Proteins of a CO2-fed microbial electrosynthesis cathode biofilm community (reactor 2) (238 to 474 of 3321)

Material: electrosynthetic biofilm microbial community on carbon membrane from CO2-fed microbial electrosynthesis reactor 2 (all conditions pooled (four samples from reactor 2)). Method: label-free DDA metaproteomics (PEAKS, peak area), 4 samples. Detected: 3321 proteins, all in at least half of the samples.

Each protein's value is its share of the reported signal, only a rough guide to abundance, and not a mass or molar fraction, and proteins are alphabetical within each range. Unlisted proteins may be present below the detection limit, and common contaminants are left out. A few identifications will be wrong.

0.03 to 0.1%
Gene or accession	Protein
CIMENPAC_00053	hypothetical protein
CIMENPAC_01114	3-hydroxybutyryl-CoA dehydrogenase
CIMENPAC_08866	TonB-dependent receptor P3
CIMENPAC_09367	Outer membrane protein 40
CIMENPAC_104016	Acetyl-CoA acetyltransferase
CIMENPAC_10686	hypothetical protein
CIMENPAC_10787	hypothetical protein
CIMENPAC_11147	hypothetical protein
CIMENPAC_11276	hypothetical protein
CIMENPAC_11309	Methenyltetrahydromethanopterin cyclohydrolase
CIMENPAC_11321	Desulfoferrodoxin
CIMENPAC_11344	Putative nickel-responsive regulator
CIMENPAC_11460	hypothetical protein
CIMENPAC_11522	Putative aminopeptidase YsdC
CIMENPAC_115640	Aldehyde oxidoreductase
CIMENPAC_11565	O-acetylserine sulfhydrylase
CIMENPAC_11631	hypothetical protein
CIMENPAC_121216	Periplasmic
CIMENPAC_12142	hypothetical protein
CIMENPAC_12213	hypothetical protein
CIMENPAC_12228	hypothetical protein
CIMENPAC_12309	Formyltransferase/hydrolase complex Fhc subunit A
CIMENPAC_12317	hypothetical protein
CIMENPAC_12318	Formate dehydrogenase H
CIMENPAC_12394	Ion-translocating oxidoreductase complex subunit B
CIMENPAC_124208	TonB-dependent receptor P3
CIMENPAC_12768	putative protein
CIMENPAC_130808	UDP-4-amino-4-deoxy-L-arabinose--oxoglutarate aminotransferase
CIMENPAC_130843	hypothetical protein
CIMENPAC_13098	hypothetical protein
CIMENPAC_131543	Outer membrane protein 40
CIMENPAC_133022	hypothetical protein
CIMENPAC_133023	hypothetical protein
CIMENPAC_133024	hypothetical protein
CIMENPAC_133410	hypothetical protein
CIMENPAC_135676	Putative aldehyde dehydrogenase AldA
CIMENPAC_13818	hypothetical protein
CIMENPAC_148022	Dihydrolipoyl dehydrogenase
CIMENPAC_148024	Corrinoid/iron-sulfur protein small subunit
CIMENPAC_150744	Glycerol dehydratase large subunit
CIMENPAC_15128	Elongation factor Tu
CIMENPAC_152621	Alanine dehydrogenase 2
CIMENPAC_15297	hypothetical protein
CIMENPAC_173377	Oligopeptide-binding protein OppA
CIMENPAC_176018	Cbb3-type cytochrome c oxidase subunit CcoN1
CIMENPAC_18932	60 kDa chaperonin
CIMENPAC_19366	Superoxide dismutase
CIMENPAC_20018	Periplasmic oligopeptide-binding protein
CIMENPAC_21292	Enolase
CIMENPAC_21896	Reverse rubrerythrin-1
CIMENPAC_28050	PTS-dependent dihydroxyacetone kinase 2 dihydroxyacetone-binding subunit DhaK
CIMENPAC_28082	hypothetical protein
CIMENPAC_28339	Bifunctional PGK/TIM
CIMENPAC_28369	Protein LemA
CIMENPAC_28681	Glutamate decarboxylase
CIMENPAC_28892	Tungstate-binding protein TupA
CIMENPAC_28903	Heme-binding protein A
CIMENPAC_29362	Maritimacin
CIMENPAC_29761	L-cystine-binding protein FliY
CIMENPAC_29782	V-type sodium ATPase subunit K
CIMENPAC_29784	V-type ATP synthase subunit C
CIMENPAC_31693	hypothetical protein
CIMENPAC_32626	Solute-binding protein
CIMENPAC_32738	hypothetical protein
CIMENPAC_32884	Periplasmic oligopeptide-binding protein
CIMENPAC_34091	hypothetical protein
CIMENPAC_34621	putative formate transporter 1
CIMENPAC_36929	Carbon monoxide dehydrogenase 1
CIMENPAC_36954	Caffeyl-CoA reductase-Etf complex subunit CarD
CIMENPAC_38140	D-proline reductase proprotein PrdA
CIMENPAC_38142	D-proline reductase subunit gamma
CIMENPAC_39184	hypothetical protein
CIMENPAC_42250	Na(+)-translocating ferredoxin:NAD(+) oxidoreductase complex subunit G
CIMENPAC_42251	Proton-translocating ferredoxin:NAD(+) oxidoreductase complex subunit D
CIMENPAC_45245	NAD-specific glutamate dehydrogenase
CIMENPAC_45591	L-methionine gamma-lyase
CIMENPAC_48158	Ketol-acid reductoisomerase (NADP(+))
CIMENPAC_51693	Phosphate propanoyltransferase
CIMENPAC_51800	Fructose-bisphosphate aldolase class 1
CIMENPAC_51801	Glycerol dehydrogenase
CIMENPAC_51944	Periplasmic dipeptide transport protein
CIMENPAC_52175	Glycogen biosynthesis protein GlgD
CIMENPAC_52288	putative protein
CIMENPAC_52478	Succinate-semialdehyde dehydrogenase (acetylating)
CIMENPAC_52520	D-alanine--D-alanine ligase
CIMENPAC_52523	Phosphoglucomutase
CIMENPAC_52700	hypothetical protein
CIMENPAC_52702	Methenyltetrahydrofolate cyclohydrolase
CIMENPAC_52704	5-methyltetrahydrofolate:corrinoid/iron-sulfur protein co-methyltransferase
CIMENPAC_54472	putative protein YqjD
CIMENPAC_55969	NADP-reducing hydrogenase subunit HndD
CIMENPAC_56017	Vitamin B12 transporter BtuB
CIMENPAC_56048	hypothetical protein
CIMENPAC_56213	Branched-chain-amino-acid aminotransferase 2
CIMENPAC_56471	Transaldolase
CIMENPAC_56517	D-3-phosphoglycerate dehydrogenase
CIMENPAC_56547	Chemotaxis protein CheW
CIMENPAC_56743	Membrane protein insertase YidC 2
CIMENPAC_56774	Leucine-specific-binding protein
CIMENPAC_56924	Peptidase T
CIMENPAC_57061	Phosphoserine aminotransferase
CIMENPAC_57148	hypothetical protein
CIMENPAC_57355	hypothetical protein
CIMENPAC_57586	FMN reductase
CIMENPAC_57602	Oligopeptide-binding protein AppA
CIMENPAC_57709	Glutamine-binding periplasmic protein
CIMENPAC_57808	L-cystine-binding protein FliY
CIMENPAC_57922	ATP synthase subunit b sodium ion specific
CIMENPAC_57953	Outer membrane protein assembly factor BamA
CIMENPAC_57957	hypothetical protein
CIMENPAC_58122	hypothetical protein
CIMENPAC_58218	Periplasmic
CIMENPAC_58266	Glycerol kinase
CIMENPAC_58986	Aromatic-amino-acid aminotransferase
CIMENPAC_59230	2-hydroxymuconate tautomerase
CIMENPAC_59251	Phosphate propanoyltransferase
CIMENPAC_59401	hypothetical protein
CIMENPAC_59559	Aspartate-semialdehyde dehydrogenase
CIMENPAC_59950	NADP-reducing hydrogenase subunit HndB
CIMENPAC_59952	hypothetical protein
CIMENPAC_59975	Hydrogenase-4 component A
CIMENPAC_59991	NADP-reducing hydrogenase subunit HndA
CIMENPAC_59993	hypothetical protein
CIMENPAC_59995	tRNA 5-methylaminomethyl-2-thiouridine biosynthesis bifunctional protein MnmC
CIMENPAC_60029	ATP-dependent Clp protease proteolytic subunit
CIMENPAC_60078	Pyruvate:ferredoxin oxidoreductase
CIMENPAC_61889	Hydroxylamine reductase
CIMENPAC_64247	O-acetylserine sulfhydrylase
CIMENPAC_64320	N5-carboxyaminoimidazole ribonucleotide mutase
CIMENPAC_64523	Aspartate aminotransferase
CIMENPAC_64631	hypothetical protein
CIMENPAC_64644	putative protein
CIMENPAC_64689	hypothetical protein
CIMENPAC_64726	Multifunctional 2-oxoglutarate metabolism enzyme
CIMENPAC_64742	ATP synthase subunit alpha
CIMENPAC_64784	Glutamate synthase
CIMENPAC_64806	Protein translocase subunit SecF
CIMENPAC_64909	Aconitate hydratase A
CIMENPAC_64993	Acetolactate synthase large subunit IlvB1
CIMENPAC_65100	hypothetical protein
CIMENPAC_65126	Polyribonucleotide nucleotidyltransferase
CIMENPAC_65276	S-(hydroxymethyl)mycothiol dehydrogenase
CIMENPAC_65573	DNA-directed RNA polymerase subunit alpha
CIMENPAC_65600	hypothetical protein
CIMENPAC_65618	hypothetical protein
CIMENPAC_65705	hypothetical protein
CIMENPAC_65918	Pyruvate-flavodoxin oxidoreductase
CIMENPAC_65967	GDP-perosamine synthase
CIMENPAC_66003	hypothetical protein
CIMENPAC_66412	Pyridoxal 5'-phosphate synthase subunit PdxS
CIMENPAC_66431	Alkyl hydroperoxide reductase C
CIMENPAC_75626	hypothetical protein
CIMENPAC_82880	hypothetical protein
CIMENPAC_84117	ATP synthase subunit beta 1
CIMENPAC_84119	ATP synthase subunit alpha
CIMENPAC_88180	TonB-dependent receptor SusC
CIMENPAC_91823	Phosphoenolpyruvate carboxykinase
CIMENPAC_99789	Bifunctional protein FolD protein
CIMENPAC_99793	Carbon monoxide dehydrogenase 1

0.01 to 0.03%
Id	Protein name
CIMENPAC_04312	Acetyl-/propionyl-coenzyme A carboxylase alpha chain
CIMENPAC_10688	hypothetical protein
CIMENPAC_10750	hypothetical protein
CIMENPAC_11035	hypothetical protein
CIMENPAC_11318	hypothetical protein
CIMENPAC_11705	Glutamate decarboxylase
CIMENPAC_11999	Protein LemA
CIMENPAC_12029	Cell shape-determining protein MreB
CIMENPAC_12145	hypothetical protein
CIMENPAC_12272	hypothetical protein
CIMENPAC_12308	Formyltransferase/hydrolase complex Fhc subunit C
CIMENPAC_130845	Inositol 2-dehydrogenase/D-chiro-inositol 3-dehydrogenase
CIMENPAC_132024	TonB-dependent receptor P3
CIMENPAC_139327	hypothetical protein
CIMENPAC_139328	hypothetical protein
CIMENPAC_147059	Peptidoglycan-associated lipoprotein
CIMENPAC_154073	Outer membrane protein 40
CIMENPAC_173376	Oligopeptide-binding protein OppA
CIMENPAC_18222	Glyceraldehyde-3-phosphate dehydrogenase
CIMENPAC_20705	1-pyrroline-5-carboxylate dehydrogenase 1
CIMENPAC_24728	hypothetical protein
CIMENPAC_27896	2-methoxy-6-polyprenyl-1 4-benzoquinol methylase mitochondrial
CIMENPAC_28047	D-erythrulose-4-phosphate isomerase
CIMENPAC_28491	Elongation factor G
CIMENPAC_28674	Methionine-binding lipoprotein MetQ
CIMENPAC_28699	hypothetical protein
CIMENPAC_28734	60 kDa chaperonin
CIMENPAC_28940	Nitric oxide reductase
CIMENPAC_30205	hypothetical protein
CIMENPAC_32548	hypothetical protein
CIMENPAC_33473	Membrane lipoprotein TmpC
CIMENPAC_36749	Malate dehydrogenase
CIMENPAC_36771	O-acetyl-L-homoserine sulfhydrylase
CIMENPAC_36952	Short-chain-enoyl-CoA hydratase
CIMENPAC_42591	hypothetical protein
CIMENPAC_42869	3-hydroxybutyryl-CoA dehydrogenase
CIMENPAC_51892	hypothetical protein
CIMENPAC_51904	50S ribosomal protein L7/L12
CIMENPAC_52714	Histidinol dehydrogenase
CIMENPAC_56110	hypothetical protein
CIMENPAC_56245	30S ribosomal protein S5
CIMENPAC_56592	Lactate racemase
CIMENPAC_56658	Glutamine-binding periplasmic protein
CIMENPAC_56946	2-amino-4-deoxychorismate dehydrogenase
CIMENPAC_57180	Delta-aminolevulinic acid dehydratase
CIMENPAC_57628	Ubiquinone biosynthesis O-methyltransferase mitochondrial
CIMENPAC_58184	hypothetical protein
CIMENPAC_58220	hypothetical protein
CIMENPAC_58520	Histidinol dehydrogenase
CIMENPAC_58819	5-aminovalerate aminotransferase DavT
CIMENPAC_58954	hypothetical protein
CIMENPAC_59321	Cysteine desulfurase IscS
CIMENPAC_59339	Protein translocase subunit SecDF
CIMENPAC_59394	Acyl-CoA dehydrogenase
CIMENPAC_59482	Peptide transporter CstA
CIMENPAC_59917	Na(+)-translocating ferredoxin:NAD(+) oxidoreductase complex subunit B
CIMENPAC_59919	Ion-translocating oxidoreductase complex subunit E
CIMENPAC_59935	Methylmalonyl-CoA mutase
CIMENPAC_59996	8-methylmenaquinol:fumarate reductase membrane anchor subunit
CIMENPAC_64224	Isocitrate dehydrogenase
CIMENPAC_64229	60 kDa chaperonin 1
CIMENPAC_64273	Malate dehydrogenase
CIMENPAC_64445	hypothetical protein
CIMENPAC_64468	Riboflavin-binding protein RibY
CIMENPAC_64490	NADH-quinone oxidoreductase subunit D
CIMENPAC_64569	Protein translocase subunit SecY
CIMENPAC_64592	hypothetical protein
CIMENPAC_64773	Phosphoserine aminotransferase
CIMENPAC_64805	Protein translocase subunit SecD
CIMENPAC_65706	60 kDa chaperonin 1
CIMENPAC_65896	Glucose-6-phosphate isomerase
CIMENPAC_65932	Monocarboxylic acid transporter
CIMENPAC_66190	Beta sliding clamp
CIMENPAC_66214	Glycerol kinase
CIMENPAC_75092	Acetyl-CoA acetyltransferase
CIMENPAC_99785	Dihydrolipoyl dehydrogenase
CIMENPAC_99787	Bifunctional homocysteine S-methyltransferase/5 10-methylenetetrahydrofolate reductase
CIMENPAC_99796	Ion-translocating oxidoreductase complex subunit C